# Protein content of human left ventricular myocardium from non-failing and failing hearts (rows 1–178 of 1784)

Left ventricular tissue was taken from end-stage failing hearts explanted at transplantation, due to ischemic or dilated cardiomyopathy, and from non-failing donor hearts not accepted for transplantation. All hearts were held in the same cardioplegic solution before being snap-frozen. The tissue was lysed in the presence of N-ethylmaleimide to block reduced cysteines, then digested and quantified label-free. Here all hearts are pooled to describe the myocardial proteome as a whole.

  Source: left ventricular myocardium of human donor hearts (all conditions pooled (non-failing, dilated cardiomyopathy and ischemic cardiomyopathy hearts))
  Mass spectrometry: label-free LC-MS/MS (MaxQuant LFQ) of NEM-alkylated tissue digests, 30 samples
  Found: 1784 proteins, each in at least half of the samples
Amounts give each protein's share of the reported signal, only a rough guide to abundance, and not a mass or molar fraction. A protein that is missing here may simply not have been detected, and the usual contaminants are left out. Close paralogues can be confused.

| Rank | Gene | Protein id | Description | Share (%) |
| --- | --- | --- | --- | --- |
| 1 | MYH7 | P12883 | Myosin-7 | 12 |
| 2 | TTN | Q8WZ42 | Titin | 8.4 |
| 3 | ACTA1 | P68133 | Actin, alpha skeletal muscle | 2.9 |
| 4 | ACTN2 | P35609 | Alpha-actinin-2 | 2.1 |
| 5 | DES | P17661 | Desmin | 1.7 |
| 6 | MYL3 | P08590 | Myosin light chain 3 | 1.5 |
| 7 | ATP5F1B | P06576 | ATP synthase F(1) complex subunit beta, mitochondrial | 1.4 |
| 8 | MYBPC3 | Q14896 | Myosin-binding protein C, cardiac-type | 1.3 |
| 9 | ATP5F1A | P25705 | ATP synthase F(1) complex subunit alpha, mitochondrial | 1.2 |
| 10 | FLNC | Q14315 | Filamin-C | 1.1 |
| 11 | TPM1 | P09493 | Tropomyosin alpha-1 chain | 1.1 |
| 12 | CKM | P06732 | Creatine kinase M-type | 0.91 |
| 13 | MYL2 | P10916 | Myosin regulatory light chain 2, ventricular/cardiac muscle isoform | 0.87 |
| 14 | ACO2 | Q99798 | Aconitate hydratase, mitochondrial | 0.75 |
| 15 | MB | P02144 | Myoglobin | 0.71 |
| 16 | TNNT2 | P45379 | Troponin T, cardiac muscle | 0.69 |
| 17 | CKMT2 | P17540 | Creatine kinase S-type, mitochondrial | 0.62 |
| 18 | GAPDH | P04406 | Glyceraldehyde-3-phosphate dehydrogenase | 0.61 |
| 19 | LDB3 | O75112 | LIM domain-binding protein 3 | 0.6 |
| 20 | VCL | P18206 | Vinculin | 0.6 |
| 21 | MYOM2 | P54296 | Myomesin-2 | 0.6 |
| 22 | GOT1 | P17174 | Aspartate aminotransferase, cytoplasmic | 0.6 |
| 23 | IDH2 | P48735 | Isocitrate dehydrogenase [NADP], mitochondrial | 0.59 |
| 24 | ALDOA | P04075 | Fructose-bisphosphate aldolase A | 0.56 |
| 25 | ACADVL | P49748 | Very long-chain specific acyl-CoA dehydrogenase, mitochondrial | 0.56 |
| 26 | FABP3 | P05413 | Fatty acid-binding protein, heart | 0.55 |
| 27 | MYOM1 | P52179 | Myomesin-1 | 0.54 |
| 28 | MDH1 | P40925 | Malate dehydrogenase, cytoplasmic | 0.53 |
| 29 | HBB | P68871 | Hemoglobin subunit beta | 0.52 |
| 30 | SLC25A4 | P12235 | ADP/ATP translocase 1 | 0.52 |
| 31 | HSPA8 | P11142 | Heat shock cognate 71 kDa protein | 0.51 |
| 32 | GOT2 | P00505 | Aspartate aminotransferase, mitochondrial | 0.5 |
| 33 | HADHA | P40939 | Trifunctional enzyme subunit alpha, mitochondrial | 0.48 |
| 34 | DSP | P15924 | Desmoplakin | 0.44 |
| 35 | UQCRC1 | P31930 | Cytochrome b-c1 complex subunit 1, mitochondrial | 0.42 |
| 36 | NNT | Q13423 | NAD(P) transhydrogenase, mitochondrial | 0.41 |
| 37 | COL6A3 | P12111 | Collagen alpha-3(VI) chain | 0.39 |
| 38 | MDH2 | P40926 | Malate dehydrogenase, mitochondrial | 0.38 |
| 39 | LDHB | P07195 | L-lactate dehydrogenase B chain | 0.38 |
| 40 | ACAT1 | P24752 | Acetyl-CoA acetyltransferase, mitochondrial | 0.38 |
| 41 | SERPINA1 | P01009 | Alpha-1-antitrypsin | 0.36 |
| 42 | SPTAN1 | Q13813 | Spectrin alpha chain, non-erythrocytic 1 | 0.36 |
| 43 | HSPA1B/HSPA1A | P0DMV9 | Heat shock 70 kDa protein 1B | 0.35 |
| 44 | TNNI3 | P19429 | Troponin I, cardiac muscle | 0.35 |
| 45 | ACTA2/ACTG2 | P62736 | Actin, aortic smooth muscle | 0.34 |
| 46 | TPI1 | P60174 | Triosephosphate isomerase | 0.34 |
| 47 | PGK1 | P00558 | Phosphoglycerate kinase 1 | 0.33 |
| 48 | DECR1 | Q16698 | 2,4-dienoyl-CoA reductase [(3E)-enoyl-CoA-producing], mitochondrial | 0.33 |
| 49 | PLEC | Q15149 | Plectin | 0.33 |
| 50 | PKM | P14618 | Pyruvate kinase PKM | 0.33 |
| 51 | NEBL | O76041 | Nebulette | 0.33 |
| 52 | VIM | P08670 | Vimentin | 0.32 |
| 53 | UQCRC2 | P22695 | Cytochrome b-c1 complex subunit 2, mitochondrial | 0.32 |
| 54 | NDUFS1 | P28331 | NADH-ubiquinone oxidoreductase 75 kDa subunit, mitochondrial | 0.32 |
| 55 | ACADM | P11310 | Medium-chain specific acyl-CoA dehydrogenase, mitochondrial | 0.32 |
| 56 | CRYAB | P02511 | Alpha-crystallin B chain | 0.31 |
| 57 | HBA1 | P69905 | Hemoglobin subunit alpha | 0.3 |
| 58 | ATP2A2 | P16615 | Sarcoplasmic/endoplasmic reticulum calcium ATPase 2 | 0.3 |
| 59 | HSPB1 | P04792 | Heat shock protein beta-1 | 0.3 |
| 60 | HADHB | P55084 | Trifunctional enzyme subunit beta, mitochondrial | 0.29 |
| 61 | ATP5PO | P48047 | ATP synthase peripheral stalk subunit OSCP, mitochondrial | 0.28 |
| 62 | HSPA9 | P38646 | Stress-70 protein, mitochondrial | 0.28 |
| 63 | IMMT | Q16891 | MICOS complex subunit MIC60 | 0.27 |
| 64 | FH | P07954 | Fumarate hydratase, mitochondrial | 0.27 |
| 65 | CS | O75390 | Citrate synthase, mitochondrial | 0.27 |
| 66 | SPTBN1 | Q01082 | Spectrin beta chain, non-erythrocytic 1 | 0.26 |
| 67 | TUBB4B | P68371 | Tubulin beta-4B chain | 0.26 |
| 68 | AHNAK | Q09666 | Neuroblast differentiation-associated protein AHNAK | 0.26 |
| 69 | PYGB | P11216 | Glycogen phosphorylase, brain form | 0.25 |
| 70 | HSPD1 | P10809 | 60 kDa heat shock protein, mitochondrial | 0.25 |
| 71 | APOA1 | P02647 | Apolipoprotein A-I | 0.25 |
| 72 | DMD | P11532 | Dystrophin | 0.25 |
| 73 | ACTG1/ACTB | P63261 | Actin, cytoplasmic 2 | 0.24 |
| 74 | TUBA1B | P68363 | Tubulin alpha-1B chain | 0.24 |
| 75 | MYOZ2 | Q9NPC6 | Myozenin-2 | 0.24 |
| 76 | OGDH | Q02218 | 2-oxoglutarate dehydrogenase complex component E1 | 0.23 |
| 77 | VDAC1 | P21796 | Non-selective voltage-gated ion channel VDAC1 | 0.23 |
| 78 | CTSD | P07339 | Cathepsin D | 0.23 |
| 79 | PEBP1 | P30086 | Phosphatidylethanolamine-binding protein 1 | 0.23 |
| 80 | GPI | P06744 | Glucose-6-phosphate isomerase | 0.23 |
| 81 | PDHB | P11177 | Pyruvate dehydrogenase E1 component subunit beta, mitochondrial | 0.23 |
| 82 | IGHG1 | P0DOX5 | Immunoglobulin gamma-1 heavy chain | 0.22 |
| 83 | HSP90AB1 | P08238 | Heat shock protein HSP 90-beta | 0.22 |
| 84 | TF | P02787 | Serotransferrin | 0.22 |
| 85 | HSPA5 | P11021 | Endoplasmic reticulum chaperone BiP | 0.21 |
| 86 | ETFA | P13804 | Electron transfer flavoprotein subunit alpha, mitochondrial | 0.21 |
| 87 | ECH1 | Q13011 | Delta(3,5)-Delta(2,4)-dienoyl-CoA isomerase, mitochondrial | 0.21 |
| 88 | ACAA2 | P42765 | 3-ketoacyl-CoA thiolase, mitochondrial | 0.21 |
| 89 | PFKM | P08237 | ATP-dependent 6-phosphofructokinase, muscle type | 0.2 |
| 90 | MYOM3 | Q5VTT5 | Myomesin-3 | 0.2 |
| 91 | CKB | P12277 | Creatine kinase B-type | 0.2 |
| 92 | SRL | Q86TD4 | Sarcalumenin | 0.19 |
| 93 | ATP5PD | O75947 | ATP synthase peripheral stalk subunit d, mitochondrial | 0.19 |
| 94 | TUFM | P49411 | Elongation factor Tu, mitochondrial | 0.19 |
| 95 | XIRP1 | Q702N8 | Xin actin-binding repeat-containing protein 1 | 0.19 |
| 96 | GSN | P06396 | Gelsolin | 0.19 |
| 97 | MT-CO2 | P00403 | Cytochrome c oxidase subunit 2 | 0.19 |
| 98 | SUCLG2 | Q96I99 | Succinate--CoA ligase [GDP-forming] subunit beta, mitochondrial | 0.19 |
| 99 | ATP5PB | P24539 | ATP synthase peripheral stalk subunit b, mitochondrial | 0.19 |
| 100 | EEF1A2 | Q05639 | Elongation factor 1-alpha 2 | 0.19 |
| 101 | DLD | P09622 | Dihydrolipoyl dehydrogenase, mitochondrial | 0.19 |
| 102 | HSPG2 | P98160 | Basement membrane-specific heparan sulfate proteoglycan core protein | 0.19 |
| 103 | SLC25A3 | Q00325 | Solute carrier family 25 member 3 | 0.19 |
| 104 | COX4I1 | P13073 | Cytochrome c oxidase subunit 4 isoform 1, mitochondrial | 0.18 |
| 105 | ENO1 | P06733 | Alpha-enolase | 0.18 |
| 106 | PGAM2 | P15259 | Phosphoglycerate mutase 2 | 0.18 |
| 107 | LMNA | P02545 | Prelamin-A/C | 0.18 |
| 108 | ANXA6 | P08133 | Annexin A6 | 0.17 |
| 109 | AIFM1 | O95831 | Apoptosis-inducing factor 1, mitochondrial | 0.17 |
| 110 | SORBS2 | O94875 | Sorbin and SH3 domain-containing protein 2 | 0.17 |
| 111 | H4C1 | P62805 | Histone H4 | 0.17 |
| 112 | ALDH2 | P05091 | Aldehyde dehydrogenase, mitochondrial | 0.17 |
| 113 | NDUFA4 | O00483 | Cytochrome c oxidase subunit NDUFA4 | 0.17 |
| 114 | ALDOC | P09972 | Fructose-bisphosphate aldolase C | 0.16 |
| 115 | HK1 | P19367 | Hexokinase-1 | 0.16 |
| 116 | TNNC1 | P63316 | Troponin C, slow skeletal and cardiac muscles | 0.16 |
| 117 | SLC25A12 | O75746 | Electrogenic aspartate/glutamate antiporter SLC25A12, mitochondrial | 0.16 |
| 118 | CASQ2 | O14958 | Calsequestrin-2 | 0.16 |
| 119 | AK1 | P00568 | Adenylate kinase isoenzyme 1 | 0.16 |
| 120 | PRDX6 | P30041 | Peroxiredoxin-6 | 0.15 |
| 121 | PHB1 | P35232 | Prohibitin 1 | 0.15 |
| 122 | ANXA2/ANXA2P2 | P07355 | Annexin A2 | 0.15 |
| 123 | CYCS | P99999 | Cytochrome c | 0.15 |
| 124 | PKP2 | Q99959 | Plakophilin-2 | 0.15 |
| 125 | ETFB | P38117 | Electron transfer flavoprotein subunit beta | 0.15 |
| 126 | PRDX1 | Q06830 | Peroxiredoxin-1 | 0.15 |
| 127 | PGM1 | P36871 | Phosphoglucomutase-1 | 0.15 |
| 128 | OXCT1 | P55809 | Succinyl-CoA:3-ketoacid coenzyme A transferase 1, mitochondrial | 0.15 |
| 129 | HADH | Q16836 | Hydroxyacyl-coenzyme A dehydrogenase, mitochondrial | 0.14 |
| 130 | HSPB7 | Q9UBY9 | Heat shock protein beta-7 | 0.14 |
| 131 | VDAC2 | P45880 | Non-selective voltage-gated ion channel VDAC2 | 0.14 |
| 132 | C3 | P01024 | Complement C3 | 0.14 |
| 133 | PDLIM5 | Q96HC4 | PDZ and LIM domain protein 5 | 0.14 |
| 134 | ENO3 | P13929 | Beta-enolase | 0.14 |
| 135 | TPM2 | P07951 | Tropomyosin beta chain | 0.14 |
| 136 | NIPSNAP2 | O75323 | Protein NipSnap homolog 2 | 0.14 |
| 137 | PRDX3 | P30048 | Thioredoxin-dependent peroxide reductase, mitochondrial | 0.14 |
| 138 | H2BC21/H2BC3/H2BC17/… | Q16778 | Histone H2B type 2-E | 0.14 |
| 139 | IDH3A | P50213 | Isocitrate dehydrogenase [NAD] subunit alpha, mitochondrial | 0.13 |
| 140 | CSRP3 | P50461 | Cysteine and glycine-rich protein 3 | 0.13 |
| 141 | MYH9 | P35579 | Myosin-9 | 0.13 |
| 142 | PDHA1 | P08559 | Pyruvate dehydrogenase E1 component subunit alpha, somatic form, mitochondrial | 0.13 |
| 143 | TGM2 | P21980 | Protein-glutamine gamma-glutamyltransferase 2 | 0.13 |
| 144 | FHL1 | Q13642 | Four and a half LIM domains protein 1 | 0.12 |
| 145 | ACSL1 | P33121 | Long-chain-fatty-acid--CoA ligase 1 | 0.12 |
| 146 | NDUFV1 | P49821 | NADH dehydrogenase [ubiquinone] flavoprotein 1, mitochondrial | 0.12 |
| 147 | S100A1 | P23297 | Protein S100-A1 | 0.12 |
| 148 | COX5B | P10606 | Cytochrome c oxidase subunit 5B, mitochondrial | 0.12 |
| 149 | CDH2 | P19022 | Cadherin-2 | 0.12 |
| 150 | PRDX2 | P32119 | Peroxiredoxin-2 | 0.12 |
| 151 | SYNPO2L | Q9H987 | Synaptopodin 2-like protein | 0.12 |
| 152 | NDUFS2 | O75306 | NADH dehydrogenase [ubiquinone] iron-sulfur protein 2, mitochondrial | 0.12 |
| 153 | SUCLA2 | Q9P2R7 | Succinate--CoA ligase [ADP-forming] subunit beta, mitochondrial | 0.12 |
| 154 | DLST | P36957 | Dihydrolipoyllysine-residue succinyltransferase component of 2-oxoglutarate dehydrogenase complex, mitochondrial | 0.12 |
| 155 | DLAT | P10515 | Dihydrolipoyllysine-residue acetyltransferase component of pyruvate dehydrogenase complex, mitochondrial | 0.12 |
| 156 | NDUFS3 | O75489 | NADH dehydrogenase [ubiquinone] iron-sulfur protein 3, mitochondrial | 0.12 |
| 157 | YWHAE | P62258 | 14-3-3 protein epsilon | 0.11 |
| 158 | COL6A1 | P12109 | Collagen alpha-1(VI) chain | 0.11 |
| 159 | UQCRFS1/UQCRFS1P1 | P47985 | Cytochrome b-c1 complex subunit Rieske, mitochondrial | 0.11 |
| 160 | PPIA | P62937 | Peptidyl-prolyl cis-trans isomerase A | 0.11 |
| 161 | ATP5PF | P18859 | ATP synthase peripheral stalk subunit F6, mitochondrial | 0.11 |
| 162 | SYNM | O15061 | Synemin | 0.11 |
| 163 | GSTP1 | P09211 | Glutathione S-transferase P | 0.11 |
| 164 | JUP | P14923 | Junction plakoglobin | 0.11 |
| 165 | MAOB | P27338 | Amine oxidase [flavin-containing] B | 0.1 |
| 166 | DYNC1H1 | Q14204 | Cytoplasmic dynein 1 heavy chain 1 | 0.1 |
| 167 | LAMC1 | P11047 | Laminin subunit gamma-1 | 0.1 |
| 168 | P0DOX7 | P0DOX7 | Immunoglobulin kappa light chain | 0.1 |
| 169 | PRDX5 | P30044 | Peroxiredoxin-5, mitochondrial | 0.1 |
| 170 | GLUD1/GLUD2 | P00367 | Glutamate dehydrogenase 1, mitochondrial | 0.1 |
| 171 | SORBS1 | Q9BX66 | Sorbin and SH3 domain-containing protein 1 | 0.1 |
| 172 | SOD1 | P00441 | Superoxide dismutase [Cu-Zn] | 0.1 |
| 173 | SDHB | P21912 | Succinate dehydrogenase [ubiquinone] iron-sulfur subunit, mitochondrial | 0.1 |
| 174 | TPM3 | P06753 | Tropomyosin alpha-3 chain | 0.099 |
| 175 | SOD2 | P04179 | Superoxide dismutase [Mn], mitochondrial | 0.099 |
| 176 | PDLIM1 | O00151 | PDZ and LIM domain protein 1 | 0.098 |
| 177 | MYL4 | P12829 | Myosin light chain 4 | 0.097 |
| 178 | PGM5 | Q15124 | Phosphoglucomutase-like protein 5 | 0.097 |

Values are shares of total protein intensity, not absolute amounts. The most abundant proteins are sarcomeric: beta-myosin heavy chain (MYH7), titin, alpha-actinin-2, desmin, the ventricular myosin light chains and cardiac myosin-binding protein C, followed by mitochondrial ATP synthase, creatine kinases and myoglobin, as expected for cardiomyocyte-rich muscle. Hemoglobin and alpha-1-antitrypsin come from blood retained in the tissue. Collagen VI chains reflect the extracellular matrix. The 30 replicates include repeat measurements and come from fewer individual hearts.